# 9930111J21Rik2 (RIKEN cDNA 9930111J21 gene 2), Mus musculus [Q5SVP2]

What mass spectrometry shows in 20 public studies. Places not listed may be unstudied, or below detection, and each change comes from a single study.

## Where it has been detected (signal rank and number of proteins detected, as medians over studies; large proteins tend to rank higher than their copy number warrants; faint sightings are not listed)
preosteoclasts [no. 1800 of 5600 (1 study)]
AML cells [no. 2500 of 5600 (1 study)]
B cells [no. 2000 of 3400 (1 study)]
Hoxb8-derived macrophages [no. 2200 of 4300 (1 study)]
bone marrow-derived macrophages [no. 2900 of 6300 (2 studies, 1500 to 4300)]
spleen T cells [no. 2200 of 3300 (1 study)]
liver sinusoidal endothelial cells [no. 3400 of 6500 (1 study)]
lung neutrophils [no. 2900 of 4200 (1 study)]
peritoneal exudate cells [no. 3100 of 4700 (1 study)]
microglia [no. 3500 of 5800 (2 studies, 3400 to 3500)]
Th17 cells [no. 3800 of 6000 (1 study)]
IMG microglial cells [no. 4500 of 8300 (1 study)]
spleen [no. 4800 of 8300 (1 study)]
blood progenitor cells [no. 5700 of 8300 (1 study)]
lung [no. 6400 of 9700 (1 study)]

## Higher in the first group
GATA-2 -77 enhancer mutant vs wild type, in FACS-sorted blood progenitor cells from mice: 1.8x (n=3)

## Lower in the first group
LPS plus dexamethasone vs LPS alone (24 h), in bone marrow-derived macrophages differentiated in vitro with M-CSF from C57BL/6J mice: 1.6x (n=4)
FOXK1 overexpression vs empty vector, non-stimulated, in primary CD4+ T cells from mice transduced with a Foxk1 vector vs primary CD4+ T cells from mice transduced with an empty vector: 1.5x (n=4)
CD3/CD28 activation for 24 h vs non-stimulated, empty vector, in primary CD4+ T cells from mice transduced with an empty vector: 2x (n=4)
CD3/CD28 activation for 48 h vs non-stimulated, empty vector, in primary CD4+ T cells from mice transduced with an empty vector: 2.2x (n=4)
CD3/CD28 stimulation for 48 h vs not stimulated, Foxk1 knockout, in CD8+ T cells from wild-type mice: 2.3x (n=4)
LPS (24 h) vs untreated, in wild type cells, in immortalized adult-derived mouse microglial (IMG) cells: 2.8x (n=3)
LPS (24 h) vs untreated, in Kdm5b knockout cells, in immortalized adult-derived mouse microglial (IMG) cells: 2.5x (n=3)